PF3D7_1466200 (Early gametocyte enriched phosphoprotein EGXP), Plasmodium falciparum

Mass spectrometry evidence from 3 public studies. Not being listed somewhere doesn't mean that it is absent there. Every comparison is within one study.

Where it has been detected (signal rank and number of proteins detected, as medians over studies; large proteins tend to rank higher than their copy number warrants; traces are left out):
- gametocytes — #1000 of 4300 (1 study)
- cultured cells — #1300 of 4100 (1 study)

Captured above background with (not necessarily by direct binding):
- PF3D7_1225200-GFP pull-down vs control beads, in GFP-trap pull-downs from nuclear extract of mixed-stage asexual Plasmodium falciparum 3D7 parasites: 4.6-fold (n=4)
- SPM3-BirA*-GFP pull-down vs parental control pull-down, in streptavidin pull-downs from Plasmodium falciparum 3D7-iGP stage III gametocytes grown in human erythrocytes: 2.3-fold (n=3)